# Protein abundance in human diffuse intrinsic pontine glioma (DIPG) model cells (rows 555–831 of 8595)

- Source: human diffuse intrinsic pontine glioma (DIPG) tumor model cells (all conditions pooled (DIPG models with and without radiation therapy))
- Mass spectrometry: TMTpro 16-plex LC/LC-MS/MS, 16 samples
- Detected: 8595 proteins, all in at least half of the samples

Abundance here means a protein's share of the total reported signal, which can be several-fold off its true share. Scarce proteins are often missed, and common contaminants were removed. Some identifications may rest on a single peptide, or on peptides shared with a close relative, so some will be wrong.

555. Translationally-controlled tumor protein (TPT1) — 280 ppm
556. Actin-related protein 2/3 complex subunit 5 (ARPC5) — 280 ppm
557. Glutathione S-transferase omega-1 (GSTO1) — 280 ppm
558. Serine/arginine-rich splicing factor 9 (SRSF9) — 280 ppm
559. Glutathione S-transferase 3, mitochondrial (MGST3) — 280 ppm
560. Septin-8 (SEPTIN8) — 280 ppm
561. Eukaryotic translation initiation factor 4 gamma 1 (EIF4G1) — 280 ppm
562. rRNA 2'-O-methyltransferase fibrillarin (FBL) — 280 ppm
563. Aconitate hydratase, mitochondrial (ACO2) — 280 ppm
564. Coatomer subunit delta (ARCN1) — 280 ppm
565. Mitochondrial import receptor subunit TOM70 (TOMM70) — 280 ppm
566. Eukaryotic translation initiation factor 3 subunit B (EIF3B) — 280 ppm
567. Ubiquitin carboxyl-terminal hydrolase 5 (USP5) — 280 ppm
568. Transcription elongation factor A protein 1 (TCEA1) — 280 ppm
569. 26S proteasome non-ATPase regulatory subunit 13 (PSMD13) — 280 ppm
570. Cytochrome c (CYCS) — 270 ppm
571. Inorganic pyrophosphatase (PPA1) — 270 ppm
572. Protein kinase C alpha type (PRKCA) — 270 ppm
573. Actin-related protein 2/3 complex subunit 4 (ARPC4) — 270 ppm
574. 26S proteasome non-ATPase regulatory subunit 6 (PSMD6) — 270 ppm
575. C-terminal-binding protein 1 (CTBP1) — 270 ppm
576. Succinate--CoA ligase [GDP-forming] subunit beta, mitochondrial (SUCLG2) — 270 ppm
577. Reticulon-4 (RTN4) — 270 ppm
578. Proteasome subunit alpha type-3 (PSMA3) — 270 ppm
579. Reticulon-3 (RTN3) — 270 ppm
580. Small ribosomal subunit protein uS12 (RPS23) — 270 ppm
581. Large ribosomal subunit protein eL29 (RPL29) — 270 ppm
582. 26S proteasome non-ATPase regulatory subunit 2 (PSMD2) — 260 ppm
583. SUMO-activating enzyme subunit 2 (UBA2) — 260 ppm
584. Guanine nucleotide-binding protein G(I)/G(S)/G(O) subunit gamma-12 (GNG12) — 260 ppm
585. Solute carrier family 25 member 3 (SLC25A3) — 260 ppm
586. Electron transfer flavoprotein subunit alpha, mitochondrial (ETFA) — 260 ppm
587. Proteasome subunit alpha-type 8 (PSMA8) — 260 ppm
588. ATP synthase F(1) complex subunit gamma, mitochondrial (ATP5F1C) — 260 ppm
589. Heterogeneous nuclear ribonucleoprotein U-like protein 2 (HNRNPUL2) — 260 ppm
590. Protein S100-B (S100B) — 260 ppm
591. UV excision repair protein RAD23 homolog A (RAD23A) — 260 ppm
592. Splicing factor 3B subunit 1 (SF3B1) — 260 ppm
593. BJ-HCC-24 tumor antigen (Q9NXW1) — 260 ppm
594. ATP-dependent RNA helicase DDX3X (DDX3X) — 260 ppm
595. DNA replication licensing factor MCM2 (MCM2) — 260 ppm
596. cDNA FLJ54432, highly similar to Alpha-actinin-1 (B7Z2W3) — 260 ppm
597. C-terminal-binding protein 2 (CTBP2) — 260 ppm
598. F-actin-capping protein subunit alpha-1 (CAPZA1) — 260 ppm
599. Elongation factor 1-beta (EEF1B2) — 260 ppm
600. Histone deacetylase complex subunit SAP18 (SAP18) — 260 ppm
601. Transportin-1 (TNPO1) — 260 ppm
602. B-cell receptor-associated protein 31 (BCAP31) — 260 ppm
603. Serine--tRNA ligase, cytoplasmic (SARS1) — 260 ppm
604. Coatomer subunit alpha (COPA) — 260 ppm
605. KHDRBS3_136469737_470aa — 250 ppm
606. Bifunctional purine biosynthesis protein ATIC (ATIC) — 250 ppm
607. KH domain-containing, RNA-binding, signal transduction-associated protein 3 (KHDRBS3) — 250 ppm
608. Sideroflexin-1 (SFXN1) — 250 ppm
609. Protein FMC1 homolog (FMC1) — 250 ppm
610. Uncharacterized protein DKFZp781L0540 (DKFZp781L0540) — 250 ppm
611. Small nuclear ribonucleoprotein-associated proteins B and B' (SNRPB) — 250 ppm
612. Nuclear transport factor 2 (NUTF2) — 250 ppm
613. Putative uncharacterized protein MYH16 (MYH16) — 250 ppm
614. NF-kappa-B inhibitor-like protein 1 (NFKBIL1) — 250 ppm
615. Farnesyl pyrophosphate synthase (FDPS) — 250 ppm
616. Hsp90 co-chaperone Cdc37 (CDC37) — 250 ppm
617. 3-hydroxyacyl-CoA dehydrogenase type-2 (HSD17B10) — 250 ppm
618. Prefoldin subunit 2 (PFDN2) — 250 ppm
619. Endoplasmic reticulum resident protein 44 (ERP44) — 250 ppm
620. Small nuclear ribonucleoprotein Sm D1 (SNRPD1) — 250 ppm
621. HLA class I histocompatibility antigen, A alpha chain (HLA-A) — 250 ppm
622. Core histone macro-H2A.1 (MACROH2A1) — 250 ppm
623. N-acetylglucosamine-6-sulfatase (GNS) — 250 ppm
624. Trifunctional purine biosynthetic protein adenosine-3 (GART) — 250 ppm
625. Mitotic checkpoint protein BUB3 (BUB3) — 250 ppm
626. Actin-related protein 2 (ACTR2) — 250 ppm
627. 2',3'-cyclic-nucleotide 3'-phosphodiesterase (CNP) — 250 ppm
628. Vesicle-associated membrane protein-associated protein A (VAPA) — 250 ppm
629. High mobility group protein B2 (HMGB2) — 250 ppm
630. HMGB2_174255452_226aa — 250 ppm
631. Valine--tRNA ligase (VARS1) — 240 ppm
632. Proteasome subunit alpha type-6 (PSMA6) — 240 ppm
633. Acetyl-CoA acetyltransferase, mitochondrial (ACAT1) — 240 ppm
634. 28 kDa heat- and acid-stable phosphoprotein (PDAP1) — 240 ppm
635. Ras-related C3 botulinum toxin substrate 1 (RAC1) — 240 ppm
636. Flotillin-1 (FLOT1) — 240 ppm
637. Sarcoplasmic/endoplasmic reticulum calcium ATPase 1 (ATP2A1) — 240 ppm
638. Cytochrome c oxidase subunit 4 isoform 1, mitochondrial (COX4I1) — 240 ppm
639. Cytochrome c oxidase subunit 5A, mitochondrial (COX5A) — 240 ppm
640. Importin subunit beta-1 (KPNB1) — 240 ppm
641. Sodium/potassium-transporting ATPase subunit alpha-1 (ATP1A1) — 240 ppm
642. Filamin-B (FLNB) — 240 ppm
643. Enoyl-CoA hydratase, mitochondrial (ECHS1) — 240 ppm
644. Peptidyl-prolyl cis-trans isomerase FKBP9 (FKBP9) — 240 ppm
645. HLA class I histocompatibility antigen, B alpha chain (HLA-B) — 240 ppm
646. U6 snRNA-associated Sm-like protein LSm7 (LSM7) — 240 ppm
647. Adenylate kinase isoenzyme 1 (AK1) — 240 ppm
648. Nuclear pore complex protein Nup93 (NUP93) — 240 ppm
649. Band 4.1-like protein 2 (EPB41L2) — 240 ppm
650. Catechol O-methyltransferase (COMT) — 240 ppm
651. General transcription factor II-I (GTF2I) — 240 ppm
652. ATPase inhibitor, mitochondrial (ATP5IF1) — 230 ppm
653. T-complex protein 1 subunit zeta-2 (CCT6B) — 230 ppm
654. 2,4-dienoyl-CoA reductase [(3E)-enoyl-CoA-producing], mitochondrial (DECR1) — 230 ppm
655. RNA-binding protein 39 (RBM39) — 230 ppm
656. Laminin subunit gamma-1 (LAMC1) — 230 ppm
657. GMP synthase [glutamine-hydrolyzing] (GMPS) — 230 ppm
658. p180/ribosome receptor (RRBP1) — 230 ppm
659. Myristoylated alanine-rich C-kinase substrate (MARCKS) — 230 ppm
660. U2 small nuclear ribonucleoprotein A' (SNRPA1) — 230 ppm
661. Ras-related C3 botulinum toxin substrate 3 (RAC3) — 230 ppm
662. Large ribosomal subunit protein eL37 (RPL37) — 230 ppm
663. SUMO-conjugating enzyme UBC9 (UBE2I) — 230 ppm
664. Cell cycle and apoptosis regulator protein 2 (CCAR2) — 230 ppm
665. Eukaryotic translation initiation factor 2 subunit 2 (EIF2S2) — 230 ppm
666. ATP-citrate synthase (ACLY) — 230 ppm
667. Protein DEK (DEK) — 230 ppm
668. Coatomer subunit beta (COPB1) — 230 ppm
669. RNA-binding protein Nova-2 (NOVA2) — 230 ppm
670. Small ubiquitin-related modifier 3 (SUMO3) — 230 ppm
671. Myosin-11 (MYH11) — 230 ppm
672. eIF5-mimic protein 1 (BZW2) — 220 ppm
673. OCIA domain-containing protein 1 (OCIAD1) — 220 ppm
674. Protein transport protein Sec61 subunit alpha isoform 2 (SEC61A2) — 220 ppm
675. Dolichyl-diphosphooligosaccharide--protein glycosyltransferase subunit STT3A (STT3A) — 220 ppm
676. Ribonuclease inhibitor (RNH1) — 220 ppm
677. Splicing factor U2AF 65 kDa subunit (U2AF2) — 220 ppm
678. DNA topoisomerase 2-alpha (TOP2A) — 220 ppm
679. Splicing factor 3B subunit 3 (SF3B3) — 220 ppm
680. Protein transport protein Sec61 subunit alpha isoform 1 (SEC61A1) — 220 ppm
681. Vacuolar protein sorting-associated protein 29 (VPS29) — 220 ppm
682. Eukaryotic translation initiation factor 3 subunit H (EIF3H) — 220 ppm
683. Prefoldin subunit 3 (VBP1) — 220 ppm
684. V-type proton ATPase catalytic subunit A (ATP6V1A) — 220 ppm
685. DnaJ homolog subfamily C member 8 (DNAJC8) — 220 ppm
686. Scaffold attachment factor B1 (SAFB) — 220 ppm
687. Flap endonuclease 1 (FEN1) — 220 ppm
688. Protein transport protein Sec31A (SEC31A) — 220 ppm
689. Inosine-5'-monophosphate dehydrogenase 1 (IMPDH1) — 220 ppm
690. Adenine phosphoribosyltransferase (APRT) — 220 ppm
691. Biliverdin reductase A (BLVRA) — 220 ppm
692. Parathymosin (PTMS) — 220 ppm
693. DNA topoisomerase 2-beta (TOP2B) — 220 ppm
694. Vinculin (VCL) — 220 ppm
695. Transmembrane emp24 domain-containing protein 10 (TMED10) — 220 ppm
696. RNA-binding protein RO60 (RO60) — 220 ppm
697. Neuroblast differentiation-associated protein AHNAK (AHNAK) — 220 ppm
698. Actin-related protein 3 (ACTR3) — 210 ppm
699. Dynactin subunit 2 (DCTN2) — 210 ppm
700. 26S proteasome non-ATPase regulatory subunit 8 (PSMD8) — 210 ppm
701. Chromodomain-helicase-DNA-binding protein 4 (CHD4) — 210 ppm
702. Eukaryotic translation initiation factor 2 subunit 1 (EIF2S1) — 210 ppm
703. Succinyl-CoA:3-ketoacid coenzyme A transferase 1, mitochondrial (OXCT1) — 210 ppm
704. Signal recognition particle subunit SRP68 (SRP68) — 210 ppm
705. Vigilin (HDLBP) — 210 ppm
706. Glycerol-3-phosphate dehydrogenase, mitochondrial (GPD2) — 210 ppm
707. Spermine synthase (SMS) — 210 ppm
708. Protein phosphatase 1G (PPM1G) — 210 ppm
709. Ubiquitin-conjugating enzyme E2 D3 (UBE2D3) — 210 ppm
710. Cathepsin D (CTSD) — 210 ppm
711. Destrin (DSTN) — 210 ppm
712. ATP-dependent RNA helicase DDX3Y (DDX3Y) — 210 ppm
713. Eukaryotic translation initiation factor 3 subunit K (EIF3K) — 210 ppm
714. Translin (TSN) — 210 ppm
715. ATP synthase peripheral stalk subunit OSCP, mitochondrial (ATP5PO) — 210 ppm
716. Secernin-1 (SCRN1) — 210 ppm
717. Small ribosomal subunit protein eS4, Y isoform 1 (RPS4Y1) — 210 ppm
718. Methyl-CpG-binding domain protein 3 (MBD3) — 210 ppm
719. Lysosome membrane protein 2 (SCARB2) — 210 ppm
720. Heterogeneous nuclear ribonucleoprotein U-like protein 1 (HNRNPUL1) — 210 ppm
721. Double-stranded RNA-specific adenosine deaminase (ADAR) — 210 ppm
722. Heterochromatin protein 1-binding protein 3 (HP1BP3) — 210 ppm
723. Eukaryotic translation initiation factor 3 subunit C (EIF3C) — 210 ppm
724. V-type proton ATPase subunit B, brain isoform (ATP6V1B2) — 210 ppm
725. Bifunctional glutamate/proline--tRNA ligase (EPRS1) — 210 ppm
726. Ras GTPase-activating-like protein IQGAP2 (IQGAP2) — 210 ppm
727. DNA replication licensing factor MCM4 (MCM4) — 210 ppm
728. Coronin-1C (CORO1C) — 210 ppm
729. Coronin (B4DMH3) — 210 ppm
730. Dolichyl-diphosphooligosaccharide--protein glycosyltransferase subunit STT3B (STT3B) — 210 ppm
731. Nuclear mitotic apparatus protein 1 (NUMA1) — 210 ppm
732. Rho-related GTP-binding protein RhoC (RHOC) — 200 ppm
733. Atlastin-3 (ATL3) — 200 ppm
734. Prosaposin (PSAP) — 200 ppm
735. U4/U6 small nuclear ribonucleoprotein Prp31 (PRPF31) — 200 ppm
736. Complement component 1 Q subcomponent-binding protein, mitochondrial (C1QBP) — 200 ppm
737. Drebrin (DBN1) — 200 ppm
738. Alpha-1,4 glucan phosphorylase (B4DRQ4) — 200 ppm
739. U5 small nuclear ribonucleoprotein 200 kDa helicase (SNRNP200) — 200 ppm
740. cDNA FLJ57740, highly similar to Transforming protein RhoA (B4DKN9) — 200 ppm
741. Importin-5 (IPO5) — 200 ppm
742. Cytochrome b-c1 complex subunit 7 (UQCRB) — 200 ppm
743. Cleavage and polyadenylation specificity factor subunit 5 (NUDT21) — 200 ppm
744. Sodium/potassium-transporting ATPase subunit alpha-3 (ATP1A3) — 200 ppm
745. Alpha-centractin (ACTR1A) — 200 ppm
746. Calponin-1 (CNN1) — 200 ppm
747. Microtubule-associated protein (MAP4) — 200 ppm
748. Dihydrolipoyl dehydrogenase, mitochondrial (DLD) — 200 ppm
749. Eukaryotic translation initiation factor 3 subunit L (EIF3L) — 200 ppm
750. Glutathione reductase, mitochondrial (GSR) — 200 ppm
751. Perilipin-3 (PLIN3) — 200 ppm
752. ATP synthase F(0) complex subunit g, mitochondrial (ATP5MG) — 200 ppm
753. Transcription factor BTF3 (BTF3) — 200 ppm
754. Signal recognition particle 14 kDa protein (SRP14) — 200 ppm
755. Glucose-6-phosphate 1-dehydrogenase (G6PD) — 200 ppm
756. 26S proteasome non-ATPase regulatory subunit 11 (PSMD11) — 200 ppm
757. Eukaryotic translation initiation factor 6 (EIF6) — 200 ppm
758. DNA replication licensing factor MCM5 (MCM5) — 200 ppm
759. Large ribosomal subunit protein eL24 (RPL24) — 200 ppm
760. Serine/threonine-protein phosphatase PGAM5, mitochondrial (PGAM5) — 200 ppm
761. Cyclin-dependent kinase 2-associated protein 1 (CDK2AP1) — 200 ppm
762. Replication protein A 70 kDa DNA-binding subunit (RPA1) — 190 ppm
763. 26S proteasome non-ATPase regulatory subunit 7 (PSMD7) — 190 ppm
764. Actin-related protein 2/3 complex subunit 1A (ARPC1A) — 190 ppm
765. 26S proteasome non-ATPase regulatory subunit 14 (PSMD14) — 190 ppm
766. Serine/threonine-protein phosphatase 5 (PPP5C) — 190 ppm
767. RNA-splicing ligase RtcB homolog (RTCB) — 190 ppm
768. NAD(P) transhydrogenase, mitochondrial (NNT) — 190 ppm
769. Protein phosphatase 1 regulatory subunit 7 (PPP1R7) — 190 ppm
770. Eukaryotic translation initiation factor 3 subunit G (EIF3G) — 190 ppm
771. Hydroxymethylglutaryl-CoA synthase, cytoplasmic (HMGCS1) — 190 ppm
772. NEDD8-conjugating enzyme Ubc12 (UBE2M) — 190 ppm
773. UBE2M_59070068_290aa — 190 ppm
774. Threonine--tRNA ligase 1, cytoplasmic (TARS1) — 190 ppm
775. Peroxiredoxin-5, mitochondrial (PRDX5) — 190 ppm
776. Phenylalanine--tRNA ligase beta subunit (FARSB) — 190 ppm
777. Programmed cell death protein 5 (PDCD5) — 190 ppm
778. U6 snRNA-associated Sm-like protein LSm2 (LSM2) — 190 ppm
779. Contactin-associated protein-like 4 (CNTNAP4) — 190 ppm
780. Flotillin-2 (FLOT2) — 190 ppm
781. Nucleolar and coiled-body phosphoprotein 1 (NOLC1) — 190 ppm
782. U2 small nuclear ribonucleoprotein B'' (SNRPB2) — 190 ppm
783. RNA-binding motif protein, X-linked-like-2 (RBMXL2) — 190 ppm
784. RNA-binding motif protein, X-linked-like-3 (RBMXL3) — 190 ppm
785. Eukaryotic translation initiation factor 5 (EIF5) — 190 ppm
786. UDP-glucose:glycoprotein glucosyltransferase 1 (UGGT1) — 190 ppm
787. Coatomer subunit beta' (COPB2) — 190 ppm
788. Kinesin-like protein KIF21B (KIF21B) — 190 ppm
789. SWI/SNF-related matrix-associated actin-dependent regulator of chromatin subfamily A member 5 (SMARCA5) — 190 ppm
790. Arginine--tRNA ligase, cytoplasmic (RARS1) — 190 ppm
791. Ribose-phosphate pyrophosphokinase 1 (PRPS1) — 190 ppm
792. Proteasome activator complex subunit 2 (PSME2) — 190 ppm
793. Thioredoxin-related transmembrane protein 1 (TMX1) — 190 ppm
794. TPM2_35689813_114aa — 190 ppm
795. WD repeat-containing protein 82 (WDR82) — 190 ppm
796. Splicing factor U2AF 35 kDa subunit (U2AF1) — 190 ppm
797. Very-long-chain (3R)-3-hydroxyacyl-CoA dehydratase 3 (HACD3) — 190 ppm
798. Leucine--tRNA ligase, cytoplasmic (LARS1) — 190 ppm
799. cDNA FLJ52216, highly similar to Actin-like protein 3 (B4E1U3) — 190 ppm
800. Tubulin-specific chaperone A (TBCA) — 190 ppm
801. Mitochondrial import receptor subunit TOM5 homolog (TOMM5) — 180 ppm
802. Clathrin heavy chain 2 (CLTCL1) — 180 ppm
803. Glutamine--fructose-6-phosphate aminotransferase [isomerizing] 1 (GFPT1) — 180 ppm
804. S-adenosylmethionine synthase isoform type-2 (MAT2A) — 180 ppm
805. RNA-binding protein FXR1 (FXR1) — 180 ppm
806. MICOS complex subunit MIC19 (CHCHD3) — 180 ppm
807. Eukaryotic translation initiation factor 5B (EIF5B) — 180 ppm
808. Proteasome subunit beta type-6 (PSMB6) — 180 ppm
809. Adapter SH3BGRL (SH3BGRL) — 180 ppm
810. Lysine--tRNA ligase (KARS1) — 180 ppm
811. DNA mismatch repair protein Msh2 (MSH2) — 180 ppm
812. Cullin-associated NEDD8-dissociated protein 2 (CAND2) — 180 ppm
813. General vesicular transport factor p115 (USO1) — 180 ppm
814. Synaptobrevin homolog YKT6 (YKT6) — 180 ppm
815. Actin-related protein 2/3 complex subunit 2 (ARPC2) — 180 ppm
816. DnaJ homolog subfamily C member 11 (DNAJC11) — 180 ppm
817. Delta(14)-sterol reductase LBR (LBR) — 180 ppm
818. Calpain-1 catalytic subunit (CAPN1) — 180 ppm
819. Titin (TTN) — 180 ppm
820. Copine-1 (CPNE1) — 180 ppm
821. Pre-mRNA-processing-splicing factor 8 (PRPF8) — 180 ppm
822. Non-selective voltage-gated ion channel VDAC3 (VDAC3) — 180 ppm
823. Cyclin-dependent kinase 12 (CDK12) — 180 ppm
824. Membrane-associated progesterone receptor component 1 (PGRMC1) — 180 ppm
825. SND1-BRAF fusion (I6TRR8) — 180 ppm
826. U6 snRNA-associated Sm-like protein LSm8 (LSM8) — 180 ppm
827. Kinesin light chain (B4DGB3) — 180 ppm
828. Kinesin light chain 1 (KLC1) — 180 ppm
829. cDNA FLJ53122, highly similar to ATP-dependent RNA helicase DDX3Y (B4E132) — 180 ppm
830. Proteasome subunit beta type-7 (PSMB7) — 180 ppm
831. Potassium-transporting ATPase alpha chain 2 (ATP12A) — 180 ppm